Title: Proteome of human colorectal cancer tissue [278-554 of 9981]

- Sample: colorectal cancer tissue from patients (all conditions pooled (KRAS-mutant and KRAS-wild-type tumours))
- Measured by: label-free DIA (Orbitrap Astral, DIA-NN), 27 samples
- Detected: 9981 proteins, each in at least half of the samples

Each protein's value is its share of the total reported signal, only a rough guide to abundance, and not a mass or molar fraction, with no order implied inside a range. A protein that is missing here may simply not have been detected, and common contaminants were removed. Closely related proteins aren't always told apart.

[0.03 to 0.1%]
- A2M
- ABRACL
- ACAA2
- ACAT1
- ACTBL2
- ACTN2
- ACTR3
- ADH1B
- ADH5
- AHCY
- AHSG
- AKAP17A
- AKR1A1
- ALDH2
- ANP32A
- ANP32B
- ANXA1
- ANXA4
- AP1B1
- ARF4
- ARF5
- ARHGDIA
- ARPC1B
- ARPC2
- ARPC3
- ARPC5
- ASS1
- ATP1B1
- ATP5F1C
- ATP5F1D
- ATP5IF1
- ATP5ME
- ATP5MF
- ATP5PD
- ATP5PF
- ATP5PO
- BANF1
- BCAP31
- BLVRB
- C1QBP
- C3
- CA2
- CALD1
- CALU
- CANX
- CAPG
- CAPNS1
- CAPZB
- CBR1
- CCT2
- CCT3
- CCT6A
- CCT7
- CCT8
- CDH17
- CEACAM1
- CEACAM5
- CKMT1A
- CLCA1
- CNDP2
- CNN1
- CNN2
- COL14A1
- COL1A2
- COL4A1
- COL4A2
- COTL1
- COX6B1
- COX7C
- CRIP1
- CRK
- CSRP1
- CTSC
- CUTA
- CYB5R3
- CYC1
- DDOST
- DDT
- DDX17
- DDX39A
- DECR1
- DHX9
- DNPH1
- DPYSL2
- DSP
- DYNC1H1
- ECH1
- ECHS1
- EEF1G
- EIF6
- EMILIN1
- EML6
- EPCAM
- ERP44
- ESD
- ETFA
- ETFB
- FABP5
- FAM162A
- FASN
- FBLN1
- FKBP1A
- FKBP2
- FLNB
- FLNC
- FN1
- G3BP1
- GLO1
- GLRX
- GLUD1
- GOT2
- GPA33
- GPX1
- H2AC20/H2AC18
- H2AZ1/H2AZ2
- HADHA
- HADHB
- HDGF
- HEXB
- HMGB2
- HMGB3
- HMGCS2
- HNRNPA3
- HNRNPAB
- HNRNPH1
- HNRNPL
- HNRNPM
- HNRNPR
- HSD17B10
- HYOU1
- IDH1
- IGHM
- IGHV3-15
- IGKV2-28/IGKV2D-28
- IGKV3D-11/IGKV3-11
- IGKV4-1
- IGLC2
- ILF2
- ILF3
- IQGAP1
- ITGB1
- JCHAIN
- JUP
- KHDRBS1
- LAP3
- LPP
- LRPPRC
- LRRC59
- MACROH2A1
- MARCKS
- MAT2A
- MFAP2
- MRPL1
- MSN
- MYDGF
- MYLK
- MZB1
- NAMPT
- NDUFA13
- NMES1
- NONO
- NUP153
- NUTF2
- OGN
- ORM1
- ORM2
- PA2G4
- PAFAH1B2
- PDLIM1
- PGD
- PGM3
- PGRMC1
- PI4K2A
- PLEC
- PNP
- POLR2B
- PPP2R1A
- PRG2
- PRKCSH
- PRKDC
- PRPF31
- PSMA1
- PSMA3
- PSMA4
- PSMA7
- PSMD1
- PSME2
- PTBP1
- PYGB
- RAB11B
- RAB5C
- RAB7A
- RAP1B
- RHEB
- RHOA
- RNH1
- RPL10A
- RPL11
- RPL17
- RPL18
- RPL21
- RPL26
- RPL29
- RPL30
- RPL4
- RPL5
- RPL7A
- RPL8
- RPL9
- RPLP0
- RPLP0P6
- RPN1
- RPS10
- RPS11
- RPS13
- RPS14
- RPS16
- RPS18
- RPS20
- RPS27
- RPS28
- RPS5
- RPS8
- RPS9
- RRBP1
- SAR1A
- SCP2
- SEPTIN7
- SERPINB1
- SET
- SFPQ
- SH3BGRL3
- SLC25A6
- SND1
- SNRPB
- SNRPD3
- SNU13
- SOD1
- SPTAN1
- SQOR
- SRSF2
- SRSF3
- SRSF5
- SRSF7
- SSR1
- ST13
- STIP1
- SUCLG1
- SUMO2
- TAPBP
- THY1
- TLN1
- TM9SF3
- TNC
- TPP1
- TPSB2
- TPT1
- TRAP1
- TRIM28
- TST
- TTR
- TUFM
- TXNDC17
- UBA1
- UBE2V2
- UGP2
- UPF1
- UQCRC1
- UQCRFS1
- UQCRH
- VAT1
- VDAC3
- VIL1
- WARS1
- XRCC5
- XRCC6
- YWHAH